Title: Protein abundance in untreated cultured human dermal fibroblasts (1 to 224 of 4048)

Primary human dermal fibroblasts from a commercial source were grown in standard serum-containing medium without any treatment. They serve as the untreated control in a study testing sumac extract and ethosomes, lipid vesicles designed to carry extracts through the skin, as aids to wound healing. Whole cells were lysed and their proteins measured by label-free data-independent mass spectrometry.

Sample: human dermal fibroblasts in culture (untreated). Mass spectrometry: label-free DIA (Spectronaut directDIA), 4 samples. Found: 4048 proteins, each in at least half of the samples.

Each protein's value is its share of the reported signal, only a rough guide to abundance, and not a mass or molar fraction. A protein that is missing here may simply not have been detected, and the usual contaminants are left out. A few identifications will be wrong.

Vimentin (VIM): 100000 ppm; Actin, cytoplasmic 1 (ACTB): 58000 ppm; Neuroblast differentiation-associated protein AHNAK (AHNAK): 20000 ppm; Galectin-1 (LGALS1): 19000 ppm; Thymosin beta-10 (TMSB10): 11000 ppm; Histone H2A type 1-B/E (H2AC4/H2AC25): 9700 ppm; Elongation factor 1-alpha 1 (EEF1A1): 8500 ppm; Peptidyl-prolyl cis-trans isomerase A (PPIA): 7400 ppm; Tubulin alpha-1B chain (TUBA1B): 6900 ppm; Tubulin beta-4B chain (TUBB4B): 6900 ppm; Profilin-1 (PFN1): 6600 ppm; Glyceraldehyde-3-phosphate dehydrogenase (GAPDH): 6400 ppm; Actin, cytoplasmic 2 (ACTG1): 6400 ppm; Protein S100-A4 (S100A4): 6400 ppm; Annexin A2 (ANXA2): 5800 ppm; Annexin A1 (ANXA1): 5800 ppm; Thioredoxin (TXN): 5700 ppm; Alpha-enolase (ENO1): 5700 ppm; Calumenin (CALU): 5000 ppm; Myristoylated alanine-rich C-kinase substrate (MARCKS): 4900 ppm; Cofilin-1 (CFL1): 4800 ppm; Histone H1.4 (H1-4): 4800 ppm; Pyruvate kinase PKM (PKM): 4600 ppm; L-lactate dehydrogenase A chain (LDHA): 4600 ppm; Tubulin beta chain (TUBB): 4500 ppm.
Histone H2B type 1-K (H2BC12): 4400 ppm; Fructose-bisphosphate aldolase A (ALDOA): 4300 ppm; Heat shock cognate 71 kDa protein (HSPA8): 4200 ppm; Triosephosphate isomerase (TPI1): 4100 ppm; Filamin-A (FLNA): 4000 ppm; Ubiquitin-ribosomal protein eS31 fusion protein (RPS27A): 4000 ppm; Microtubule-associated protein (MAP4): 3700 ppm; 10 kDa heat shock protein, mitochondrial (HSPE1): 3600 ppm; Serpin H1 (SERPINH1): 3600 ppm; Protein disulfide-isomerase A3 (PDIA3): 3500 ppm; Annexin A5 (ANXA5): 3500 ppm; Myosin-9 (MYH9): 3500 ppm; Prelamin-A/C (LMNA): 3400 ppm; Synaptic vesicle membrane protein VAT-1 homolog (VAT1): 3300 ppm; Thymosin beta-4 (TMSB4X): 3300 ppm; Calmodulin-1 (CALM1/CALM2/CALM3): 3200 ppm; TATA-binding protein-associated factor 2N (TAF15): 3200 ppm; Small ribosomal subunit protein eS28 (RPS28): 3200 ppm; Small ribosomal subunit protein eS12 (RPS12): 3100 ppm; Tubulin beta-3 chain (TUBB3): 3000 ppm; Superoxide dismutase [Cu-Zn] (SOD1): 2900 ppm; Histone H1.5 (H1-5): 2800 ppm; Superoxide dismutase [Mn], mitochondrial (SOD2): 2800 ppm; Heat shock protein HSP 90-beta (HSP90AB1): 2800 ppm; Heat shock protein beta-1 (HSPB1): 2700 ppm.
Caldesmon (CALD1): 2700 ppm; Actin, aortic smooth muscle (ACTA2): 2700 ppm; Cytoskeleton-associated protein 4 (CKAP4): 2600 ppm; Small ribosomal subunit protein uS3 (RPS3): 2600 ppm; Endoplasmic reticulum chaperone BiP (HSPA5): 2600 ppm; Brain acid soluble protein 1 (BASP1): 2600 ppm; Protein S100-A6 (S100A6): 2500 ppm; Collagen alpha-1(I) chain (COL1A1): 2500 ppm; Transgelin (TAGLN): 2500 ppm; Calreticulin (CALR): 2500 ppm; Peroxiredoxin-1 (PRDX1): 2400 ppm; Endoplasmin (HSP90B1): 2300 ppm; Zinc finger protein ZPR1 (ZPR1): 2300 ppm; Protein disulfide-isomerase (P4HB): 2300 ppm; Leucine-rich repeat-containing protein 59 (LRRC59): 2300 ppm; Myosin light chain 6 (MYL6): 2200 ppm; Cathepsin D (CTSD): 2200 ppm; Large ribosomal subunit protein P2 (RPLP2): 2200 ppm; Reticulocalbin-3 (RCN3): 2100 ppm; Elongation factor 2 (EEF2): 2100 ppm; Stress-70 protein, mitochondrial (HSPA9): 2100 ppm; Proteasome activator complex subunit 1 (PSME1): 2100 ppm; Phosphoglycerate kinase 1 (PGK1): 2000 ppm; Peptidyl-prolyl cis-trans isomerase FKBP10 (FKBP10): 2000 ppm; Transgelin-2 (TAGLN2): 2000 ppm.
Rho GDP-dissociation inhibitor 1 (ARHGDIA): 2000 ppm; Nucleophosmin (NPM1): 2000 ppm; Astrocytic phosphoprotein PEA-15 (PEA15): 2000 ppm; Tropomyosin alpha-4 chain (TPM4): 1900 ppm; Stathmin (STMN1): 1900 ppm; Calponin-2 (CNN2): 1900 ppm; Histone H4 (H4C1): 1900 ppm; Cathepsin B (CTSB): 1900 ppm; Peptidyl-prolyl cis-trans isomerase FKBP1A (FKBP1A): 1900 ppm; Heterogeneous nuclear ribonucleoproteins A2/B1 (HNRNPA2B1): 1900 ppm; Aminopeptidase N (ANPEP): 1900 ppm; Parathymosin (PTMS): 1900 ppm; Plectin (PLEC): 1800 ppm; Heat shock protein HSP 90-alpha (HSP90AA1): 1800 ppm; Peroxiredoxin-5, mitochondrial (PRDX5): 1800 ppm; Integrin beta-1 (ITGB1): 1800 ppm; Glucosidase 2 subunit beta (PRKCSH): 1700 ppm; D-3-phosphoglycerate dehydrogenase (PHGDH): 1700 ppm; Nicotinamide N-methyltransferase (NNMT): 1700 ppm; Membrane-associated progesterone receptor component 2 (PGRMC2): 1700 ppm; Protein S100-A11 (S100A11): 1600 ppm; Protein disulfide-isomerase A6 (PDIA6): 1600 ppm; Thy-1 membrane glycoprotein (THY1): 1600 ppm; Protein disulfide-isomerase A4 (PDIA4): 1600 ppm; Galectin-3 (LGALS3): 1600 ppm.
Moesin (MSN): 1600 ppm; Ubiquitin carboxyl-terminal hydrolase isozyme L1 (UCHL1): 1600 ppm; Filamin-C (FLNC): 1500 ppm; Membrane-associated progesterone receptor component 1 (PGRMC1): 1500 ppm; Protein S100-A10 (S100A10): 1500 ppm; Endoplasmic reticulum resident protein 29 (ERP29): 1500 ppm; Ras-related protein Rab-1A (RAB1A): 1500 ppm; Hepatoma-derived growth factor (HDGF): 1400 ppm; Annexin A6 (ANXA6): 1400 ppm; Protein AHNAK2 (AHNAK2): 1400 ppm; Serine/arginine-rich splicing factor 3 (SRSF3): 1400 ppm; 14-3-3 protein zeta/delta (YWHAZ): 1400 ppm; Actinin alpha 4 (ACTN4): 1400 ppm; LIM and SH3 domain protein 1 (LASP1): 1400 ppm; Large ribosomal subunit protein eL31 (RPL31): 1400 ppm; Perilipin-3 (PLIN3): 1400 ppm; Phosphoglycerate mutase 1 (PGAM1): 1400 ppm; Intraflagellar transport protein 46 homolog (IFT46): 1400 ppm; Eukaryotic translation initiation factor 5A-1 (EIF5A): 1400 ppm; Elongation factor 1-beta (EEF1B2): 1400 ppm; Peptidyl-prolyl cis-trans isomerase B (PPIB): 1400 ppm; Cysteine and glycine-rich protein 1 (CSRP1): 1400 ppm; Macrophage migration inhibitory factor (MIF): 1300 ppm; Thioredoxin domain-containing protein 5 (TXNDC5): 1300 ppm; Src substrate cortactin (CTTN): 1300 ppm.
F-actin-capping protein subunit beta (CAPZB): 1300 ppm; Adenylyl cyclase-associated protein 1 (CAP1): 1300 ppm; Ribosome-binding protein 1 (RRBP1): 1300 ppm; Tumor protein D54 (TPD52L2): 1300 ppm; Cystatin-B (CSTB): 1300 ppm; ATP synthase peripheral stalk subunit d, mitochondrial (ATP5PD): 1300 ppm; Dihydropyrimidinase-related protein 2 (DPYSL2): 1300 ppm; Talin-1 (TLN1): 1300 ppm; Large ribosomal subunit protein P1 (RPLP1): 1300 ppm; Large ribosomal subunit protein eL8 (RPL7A): 1200 ppm; Stress-induced-phosphoprotein 1 (STIP1): 1200 ppm; Isoamyl acetate-hydrolyzing esterase 1 homolog (IAH1): 1200 ppm; Heterogeneous nuclear ribonucleoprotein D0 (HNRNPD): 1200 ppm; Actin-related protein 2/3 complex subunit 5 (ARPC5): 1200 ppm; Peroxiredoxin-6 (PRDX6): 1200 ppm; Coactosin-like protein (COTL1): 1100 ppm; Small ribosomal subunit protein eS10 (RPS10): 1100 ppm; RNA-binding protein EWS (EWSR1): 1100 ppm; ATP synthase F(1) complex subunit beta, mitochondrial (ATP5F1B): 1100 ppm; CD44 antigen (CD44): 1100 ppm; Reticulocalbin-1 (RCN1): 1100 ppm; Peroxiredoxin-4 (PRDX4): 1100 ppm; Filamin-B (FLNB): 1100 ppm; Heterogeneous nuclear ribonucleoprotein U (HNRNPU): 1100 ppm; Small ribosomal subunit protein eS21 (RPS21): 1100 ppm.
Zyxin (ZYX): 1100 ppm; Small ribosomal subunit protein eS19 (RPS19): 1100 ppm; Caveolin-1 (CAV1): 1100 ppm; Complement component 1 Q subcomponent-binding protein, mitochondrial (C1QBP): 1100 ppm; Nucleolin (NCL): 1100 ppm; Alpha-actinin-1 (ACTN1): 1100 ppm; L-lactate dehydrogenase B chain (LDHB): 1100 ppm; Eukaryotic translation initiation factor 4H (EIF4H): 1000 ppm; Calpastatin (CAST): 1000 ppm; Large ribosomal subunit protein eL27 (RPL27): 1000 ppm; Radixin (RDX): 1000 ppm; Dynactin subunit 2 (DCTN2): 1000 ppm; Transitional endoplasmic reticulum ATPase (VCP): 1000 ppm; Large ribosomal subunit protein uL11 (RPL12): 1000 ppm; Large ribosomal subunit protein uL4 (RPL4): 1000 ppm; Small ribosomal subunit protein uS13 (RPS18): 1000 ppm; Gelsolin (GSN): 1000 ppm; PDZ and LIM domain protein 1 (PDLIM1): 980 ppm; Ubiquitin-conjugating enzyme E2 N (UBE2N): 980 ppm; Tubulin beta-6 chain (TUBB6): 980 ppm; Heterogeneous nuclear ribonucleoproteins C1/C2 (HNRNPC): 970 ppm; Origin recognition complex subunit 3 (ORC3): 960 ppm; High mobility group protein B1 (HMGB1): 940 ppm; Caveolae-associated protein 1 (CAVIN1): 940 ppm; Large ribosomal subunit protein eL6 (RPL6): 940 ppm.
Basigin (BSG): 920 ppm; Large ribosomal subunit protein uL5 (RPL11): 920 ppm; 28 kDa heat- and acid-stable phosphoprotein (PDAP1): 900 ppm; Small ribosomal subunit protein uS11 (RPS14): 900 ppm; 5'-nucleotidase (NT5E): 900 ppm; Ubiquitin-like FUBI-ribosomal protein eS30 fusion protein (FAU): 890 ppm; Phosphatidylethanolamine-binding protein 1 (PEBP1): 890 ppm; Ribonuclease inhibitor (RNH1): 880 ppm; Vinculin (VCL): 870 ppm; Eukaryotic translation initiation factor 4 gamma 1 (EIF4G1): 860 ppm; N-acetylglucosamine-6-sulfatase (GNS): 860 ppm; Activated RNA polymerase II transcriptional coactivator p15 (SUB1): 860 ppm; Dolichyl-diphosphooligosaccharide--protein glycosyltransferase subunit 1 (RPN1): 860 ppm; Ras-related protein Rab-7a (RAB7A): 850 ppm; Thioredoxin domain-containing protein 17 (TXNDC17): 850 ppm; Mitochondrial import receptor subunit TOM34 (TOMM34): 850 ppm; Ferritin heavy chain (FTH1): 840 ppm; Large ribosomal subunit protein uL18 (RPL5): 840 ppm; Hsc70-interacting protein (ST13): 830 ppm; Disabled homolog 2 (DAB2): 820 ppm; Heterogeneous nuclear ribonucleoprotein M (HNRNPM): 810 ppm; Far upstream element-binding protein 2 (KHSRP): 800 ppm; Collagen alpha-2(I) chain (COL1A2): 800 ppm; Transketolase (TKT): 790 ppm; 14-3-3 protein theta (YWHAQ): 790 ppm.
Large ribosomal subunit protein uL23 (RPL23A): 790 ppm; Microtubule-associated protein 1B (MAP1B): 790 ppm; Calnexin (CANX): 790 ppm; Nucleoside diphosphate kinase B (NME2): 780 ppm; Ubiquitin-like protein NEDD8 (NEDD8): 780 ppm; Tropomyosin alpha-3 chain (TPM3): 780 ppm; 60 kDa heat shock protein, mitochondrial (HSPD1): 780 ppm; Collagen alpha-3(VI) chain (COL6A3): 770 ppm; Cytochrome c oxidase subunit 5A, mitochondrial (COX5A): 760 ppm; Nardilysin (NRDC): 760 ppm; Dihydropyrimidinase-related protein 3 (DPYSL3): 750 ppm; Parkinson disease protein 7 (PARK7): 750 ppm; Small ribosomal subunit protein uS17 (RPS11): 750 ppm; Heat shock 70 kDa protein 1A (HSPA1A/HSPA1B): 750 ppm; Ran-specific GTPase-activating protein (RANBP1): 750 ppm; Peptidyl-prolyl cis-trans isomerase FKBP9 (FKBP9): 750 ppm; Lactoylglutathione lyase (GLO1): 740 ppm; Heterogeneous nuclear ribonucleoprotein K (HNRNPK): 740 ppm; Malate dehydrogenase, mitochondrial (MDH2): 730 ppm; Heterogeneous nuclear ribonucleoprotein A1 (HNRNPA1): 730 ppm; PDZ and LIM domain protein 7 (PDLIM7): 720 ppm; ATP synthase F(1) complex subunit alpha, mitochondrial (ATP5F1A): 720 ppm; Small ribosomal subunit protein eS8 (RPS8): 710 ppm; Exportin-5 (XPO5): 700 ppm.

Vimentin, the intermediate filament typical of mesenchymal cells, leads the list, followed by cytoplasmic actin and other cytoskeletal and actin-binding proteins such as AHNAK, profilin, cofilin, filamin A and non-muscle myosin. Glycolytic enzymes (GAPDH, enolase, pyruvate kinase, lactate dehydrogenase A, aldolase A, triosephosphate isomerase) are also prominent. Serpin H1, the collagen chaperone, and galectin-1 and S100A4, both common in fibroblasts, rank high as well. The values are each protein's percentage share of the total measured protein signal, not absolute amounts, and the replicates are cultures of a single commercial cell line, not samples from several individuals.